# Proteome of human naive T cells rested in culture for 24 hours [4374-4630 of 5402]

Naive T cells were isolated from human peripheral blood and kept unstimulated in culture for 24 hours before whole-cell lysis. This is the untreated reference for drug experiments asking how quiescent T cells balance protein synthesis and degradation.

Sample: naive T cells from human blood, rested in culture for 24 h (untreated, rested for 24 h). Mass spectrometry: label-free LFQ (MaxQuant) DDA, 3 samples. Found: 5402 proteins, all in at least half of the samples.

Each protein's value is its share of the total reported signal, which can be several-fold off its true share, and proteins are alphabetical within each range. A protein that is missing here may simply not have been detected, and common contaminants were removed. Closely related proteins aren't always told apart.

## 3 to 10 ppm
- ACBD6 (Acyl-CoA-binding domain-containing protein 6)
- ACOX1 (Peroxisomal acyl-coenzyme A oxidase 1)
- AGPAT1 (1-acyl-sn-glycerol-3-phosphate acyltransferase alpha)
- AHCYL2 (Adenosylhomocysteinase 3)
- AP1S1 (AP-1 complex subunit sigma-1A)
- APOC4 (Apolipoprotein C-IV)
- APOL2 (Apolipoprotein L2)
- ARFGAP3 (ADP-ribosylation factor GTPase-activating protein 3)
- ARL14EP (ARL14 effector protein)
- ATP6AP1 (V-type proton ATPase subunit S1)
- ATP6V0D1 (V-type proton ATPase subunit d 1)
- ATXN7L3B (Ataxin-7-like protein 3B)
- BACH2 (Transcription regulator protein BACH2)
- BAIAP2L1 (BAR/IMD domain-containing adapter protein 2-like 1)
- BBX (HMG box transcription factor BBX)
- BCL7B (B-cell CLL/lymphoma 7 protein family member B)
- BICD2 (Protein bicaudal D homolog 2)
- C1orf52 (UPF0690 protein C1orf52)
- CASTOR1 (Cytosolic arginine sensor for mTORC1 subunit 1)
- CBX4 (E3 SUMO-protein ligase CBX4)
- CCDC127 (Coiled-coil domain-containing protein 127)
- CCDC137 (Coiled-coil domain-containing protein 137)
- CCR7 (C-C chemokine receptor type 7)
- CDC26 (Anaphase-promoting complex subunit CDC26)
- CDK2 (Cyclin-dependent kinase 2)
- CEP192 (Centrosomal protein 192)
- CERS6 (Ceramide synthase 6)
- CFHR1 (Complement factor H-related protein 1)
- CFP (Properdin)
- CHM (Rab proteins geranylgeranyltransferase component A 1)
- CHMP2B (Charged multivesicular body protein 2b)
- CLN6 (Ceroid-lipofuscinosis neuronal protein 6)
- CLPTM1L (Lipid scramblase CLPTM1L)
- CNN3 (Calponin-3)
- CNOT11 (CCR4-NOT transcription complex subunit 11)
- COG6 (Conserved oligomeric Golgi complex subunit 6)
- COQ7 (NADPH-dependent 3-demethoxyubiquinone 3-hydroxylase, mitochondrial)
- CORO1C (Coronin-1C)
- COX8A (Cytochrome c oxidase subunit 8A, mitochondrial)
- D2HGDH (D-2-hydroxyglutarate dehydrogenase, mitochondrial)
- DDX10 (Probable ATP-dependent RNA helicase DDX10)
- DDX59 (Probable ATP-dependent RNA helicase DDX59)
- DNAJC21 (DnaJ homolog subfamily C member 21)
- DOK1 (Docking protein 1)
- EIF4ENIF1 (Eukaryotic translation initiation factor 4E transporter)
- EMB (Embigin)
- EMC3 (ER membrane protein complex subunit 3)
- ENOSF1 (Mitochondrial enolase superfamily member 1)
- ERCC1 (DNA excision repair protein ERCC-1)
- ERG28 (Ergosterol biosynthetic protein 28 homolog)
- ESS2 (Splicing factor ESS-2 homolog)
- F13B (Coagulation factor XIII B chain)
- FAM133B/FAM133A (Protein FAM133B)
- FBXL3 (F-box/LRR-repeat protein 3)
- FCN3 (Ficolin-3)
- FHOD1 (FH1/FH2 domain-containing protein 1)
- FIG4 (Polyphosphoinositide phosphatase)
- FNDC3A (Fibronectin type-III domain-containing protein 3A)
- FOCAD (Focadhesin)
- GCSH (Glycine cleavage system H protein, mitochondrial)
- GFER (FAD-linked sulfhydryl oxidase ALR)
- GNS (N-acetylglucosamine-6-sulfatase)
- GOLGA4 (Golgin subfamily A member 4)
- GP5 (Platelet glycoprotein V)
- GPATCH11 (G patch domain-containing protein 11)
- GYPC (Glycophorin-C)
- H1-1 (Histone H1.1)
- HCFC2 (Host cell factor 2)
- HDGFL3 (Hepatoma-derived growth factor-related protein 3)
- HPS3 (BLOC-2 complex member HPS3)
- HSBP1 (Heat shock factor-binding protein 1)
- HSCB (Iron-sulfur cluster co-chaperone protein HscB)
- HSD17B7 (3-keto-steroid reductase/17-beta-hydroxysteroid dehydrogenase 7)
- HSPB1 (Heat shock protein beta-1)
- HTRA2 (Serine protease HTRA2, mitochondrial)
- HVCN1 (Voltage-gated hydrogen channel 1)
- IFRD2 (Interferon-related developmental regulator 2)
- IFT27 (Intraflagellar transport protein 27 homolog)
- IGHV4-38-2/IGHV4-30-4/IGHV4-61/… (Immunoglobulin heavy variable 4-38-2)
- IGKV2-24/IGKV2D-24 (Immunoglobulin kappa variable 2-24)
- IGKV2-28/IGKV2D-28/IGKV2-40/… (Immunoglobulin kappa variable 2-28)
- IL2 (Interleukin-2)
- IMPACT (Protein IMPACT)
- ING3 (Inhibitor of growth protein 3)
- INPP1 (Inositol polyphosphate 1-phosphatase)
- INTS15 (Integrator complex subunit 15)
- IPO11 (Importin-11)
- ISG20L2 (Interferon-stimulated 20 kDa exonuclease-like 2)
- ISYNA1 (Inositol-3-phosphate synthase 1)
- KANSL3 (KAT8 regulatory NSL complex subunit 3)
- KIF1B (Kinesin-like protein KIF1B)
- KIN (DNA/RNA-binding protein KIN17)
- KLF12 (Krueppel-like factor 12)
- KLF16 (Krueppel-like factor 16)
- KTI12 (Protein KTI12 homolog)
- LENG1 (Leukocyte receptor cluster member 1)
- LIN9 (Protein lin-9 homolog)
- LIPT2 (Octanoyl-[acyl-carrier-protein]:protein N-octanoyltransferase LIPT2, mitochondrial)
- LIX1L (LIX1-like protein)
- LNPK (Endoplasmic reticulum junction formation protein lunapark)
- LPCAT3 (Lysophospholipid acyltransferase 5)
- LRRFIP2 (Leucine-rich repeat flightless-interacting protein 2)
- LTN1 (E3 ubiquitin-protein ligase listerin)
- LUZP1 (Leucine zipper protein 1)
- MAEA (E3 ubiquitin-protein transferase MAEA)
- MAF1 (Repressor of RNA polymerase III transcription MAF1 homolog)
- MAFK (Transcription factor MafK)
- MAP2K7 (Dual specificity mitogen-activated protein kinase kinase 7)
- MAP3K2 (Mitogen-activated protein kinase kinase kinase 2)
- MEAK7 (MTOR-associated protein MEAK7)
- MED29 (Mediator of RNA polymerase II transcription subunit 29)
- MED4 (Mediator of RNA polymerase II transcription subunit 4)
- MFHAS1 (Malignant fibrous histiocytoma-amplified sequence 1)
- MIA2 (Melanoma inhibitory activity protein 2)
- MICOS13 (MICOS complex subunit MIC13)
- MITD1 (MIT domain-containing protein 1)
- MLLT1 (Protein ENL)
- MON2 (Protein MON2 homolog)
- MPHOSPH6 (M-phase phosphoprotein 6)
- MRNIP (MRN complex-interacting protein)
- MRPL35 (Large ribosomal subunit protein bL35m)
- MRPL40 (Large ribosomal subunit protein mL40)
- MRPS11 (Small ribosomal subunit protein uS11m)
- MRPS14 (Small ribosomal subunit protein uS14m)
- MRPS24 (Small ribosomal subunit protein uS3m)
- MTMR9 (Myotubularin-related protein 9)
- MYADM (Myeloid-associated differentiation marker)
- MYEF2 (Myelin expression factor 2)
- NFXL1 (NF-X1-type zinc finger protein NFXL1)
- NME7 (Nucleoside diphosphate kinase homolog 7)
- NOL8 (Nucleolar protein 8)
- NSMCE3 (Non-structural maintenance of chromosomes element 3 homolog)
- NSUN4 (5-cytosine rRNA methyltransferase NSUN4)
- NUBPL (Iron-sulfur cluster transfer protein NUBPL)
- NUDT14 (Uridine diphosphate glucose pyrophosphatase NUDT14)
- NVL (Nuclear valosin-containing protein-like)
- NYNRIN (Protein NYNRIN)
- OBSCN (Obscurin)
- OMA1 (Metalloendopeptidase OMA1, mitochondrial)
- OSBPL2 (Oxysterol-binding protein-related protein 2)
- PARG (Poly(ADP-ribose) glycohydrolase)
- PCM1 (Pericentriolar material 1 protein)
- PDIA5 (Protein disulfide-isomerase A5)
- PDK2 ([Pyruvate dehydrogenase (acetyl-transferring)] kinase isozyme 2, mitochondrial)
- PDXDC1 (Pyridoxal-dependent decarboxylase domain-containing protein 1)
- PEX11B (Peroxisomal membrane protein 11B)
- PFKFB3 (6-phosphofructo-2-kinase/fructose-2,6-bisphosphatase 3)
- PHAF1 (Phagosome assembly factor 1)
- PIAS1 (E3 SUMO-protein ligase PIAS1)
- POC5 (Centrosomal protein POC5)
- POLD3 (DNA polymerase delta subunit 3)
- POLE4 (DNA polymerase epsilon subunit 4)
- POLR1E (DNA-directed RNA polymerase I subunit RPA49)
- POLR3F (DNA-directed RNA polymerase III subunit RPC6)
- PRMT9 (Protein arginine N-methyltransferase 9)
- PRPF18 (Pre-mRNA-splicing factor 18)
- PTEN (Phosphatidylinositol 3,4,5-trisphosphate 3-phosphatase and dual-specificity protein phosphatase PTEN)
- PTMS (Parathymosin)
- QSOX1 (Sulfhydryl oxidase 1)
- QTRT2 (Queuine tRNA-ribosyltransferase accessory subunit 2)
- RAB39B (Ras-related protein Rab-39B)
- RABL2B/RABL2A (Rab-like protein 2B)
- RAPGEF1 (Rap guanine nucleotide exchange factor 1)
- RENBP (N-acylglucosamine 2-epimerase)
- RETREG2 (Reticulophagy regulator 2)
- REXO4 (RNA exonuclease 4)
- RINT1 (RAD50-interacting protein 1)
- RIPK3 (Receptor-interacting serine/threonine-protein kinase 3)
- RPAP1 (RNA polymerase II-associated protein 1)
- RPP25 (Ribonuclease P protein subunit p25)
- RRM1 (Ribonucleoside-diphosphate reductase large subunit)
- RRP36 (Ribosomal RNA processing protein 36 homolog)
- RSL24D1 (Probable ribosome biogenesis protein RLP24)
- SCRN1 (Secernin-1)
- SELENOM (Selenoprotein M)
- SELENOW (Selenoprotein W)
- SESN3 (Sestrin-3)
- SFXN2 (Sideroflexin-2)
- SLAMF6 (SLAM family member 6)
- SLC25A46 (Mitochondrial outer membrane protein SLC25A46)
- SLX9 (Ribosome biogenesis protein SLX9 homolog)
- SMYD3 (Histone-lysine N-methyltransferase SMYD3)
- SNF8 (Vacuolar-sorting protein SNF8)
- SNX20 (Sorting nexin-20)
- SNX4 (Sorting nexin-4)
- SPAST (Spastin)
- SRA1 (Steroid receptor RNA activator 1)
- SRPK1 (SRSF protein kinase 1)
- STYX (Serine/threonine/tyrosine-interacting protein)
- SYNJ1 (Synaptojanin-1)
- TANGO2 (Transport and Golgi organization protein 2 homolog)
- TANK (TRAF family member-associated NF-kappa-B activator)
- TARBP1 (tRNA (guanosine(18)-2'-O)-methyltransferase TARBP1)
- TAX1BP3 (Tax1-binding protein 3)
- TBC1D10A (TBC1 domain family member 10A)
- TBC1D4 (TBC1 domain family member 4)
- TDP2 (Tyrosyl-DNA phosphodiesterase 2)
- TIMM22 (Mitochondrial import inner membrane translocase subunit Tim22)
- TMED1 (Transmembrane emp24 domain-containing protein 1)
- TMEM192 (Transmembrane protein 192)
- TMUB1 (Transmembrane and ubiquitin-like domain-containing protein 1)
- TOR1B (Torsin-1B)
- TRIAP1 (TP53-regulated inhibitor of apoptosis 1)
- TRIM14 (Tripartite motif-containing protein 14)
- TRIM5 (Tripartite motif-containing protein 5)
- TRIP11 (Thyroid receptor-interacting protein 11)
- TTC4 (Tetratricopeptide repeat protein 4)
- TTC5 (Tetratricopeptide repeat protein 5)
- TTC9C (Tetratricopeptide repeat protein 9C)
- UBE2Q1 (Ubiquitin-conjugating enzyme E2 Q1)
- UBFD1 (Ubiquitin domain-containing protein UBFD1)
- VAMP7 (Vesicle-associated membrane protein 7)
- VARS2 (Valine--tRNA ligase, mitochondrial)
- VTI1B (Vesicle transport through interaction with t-SNAREs homolog 1B)
- WASH3P/WASH2P/WASHC1 (Putative WAS protein family homolog 3)
- WDR45 (WD repeat domain phosphoinositide-interacting protein 4)
- WDR47 (WD repeat-containing protein 47)
- YIPF5 (Protein YIPF5)
- YJU2 (Splicing factor YJU2)
- YME1L1 (ATP-dependent zinc metalloprotease YME1L1)
- YPEL5 (Protein yippee-like 5)
- ZBTB11 (Zinc finger and BTB domain-containing protein 11)
- ZBTB7B (Zinc finger and BTB domain-containing protein 7B)
- ZC3H12A (Endoribonuclease ZC3H12A)
- ZFYVE1 (Zinc finger FYVE domain-containing protein 1)
- ZMIZ2/ZMIZ1 (Zinc finger MIZ domain-containing protein 2)
- ZNF362 (Zinc finger protein 362)
- ZNRF2 (E3 ubiquitin-protein ligase ZNRF2)

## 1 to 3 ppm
- AKTIP (AKT-interacting protein)
- CEPT1 (Choline/ethanolaminephosphotransferase 1)
- ENO3 (Beta-enolase)
- ERLEC1 (Endoplasmic reticulum lectin 1)
- GPN3 (GPN-loop GTPase 3)
- IGLV3-21 (Immunoglobulin lambda variable 3-21)
- JUND (Transcription factor JunD)
- KLC2 (Kinesin light chain 2)
- LETMD1 (LETM1 domain-containing protein 1)
- MAPKAP1 (Target of rapamycin complex 2 subunit MAPKAP1)
- MED20 (Mediator of RNA polymerase II transcription subunit 20)
- MKKS (Alternative protein MKKS)
- MRPL53 (Large ribosomal subunit protein mL53)
- NOP53 (Ribosome biogenesis protein NOP53)
- NUDT18 (8-oxo-dGDP phosphatase NUDT18)
- NXT1 (NTF2-related export protein 1)
- PIGU (GPI-anchor transamidase component PIGU)
- PIK3R2 (Phosphatidylinositol 3-kinase regulatory subunit beta)
- RABEP2 (Rab GTPase-binding effector protein 2)
- SETD1B (Histone-lysine N-methyltransferase SETD1B)
- SZT2 (KICSTOR complex protein SZT2)
- TBCEL (Tubulin-specific chaperone cofactor E-like protein)
- TIMMDC1 (Complex I assembly factor TIMMDC1, mitochondrial)
- TMF1 (TATA element modulatory factor)
- TOP3A (DNA topoisomerase 3-alpha)
- TTC27 (Tetratricopeptide repeat protein 27)
- UTRN (Utrophin)
- WARS2 (Tryptophan--tRNA ligase, mitochondrial)
- ZBTB8OS (Protein archease)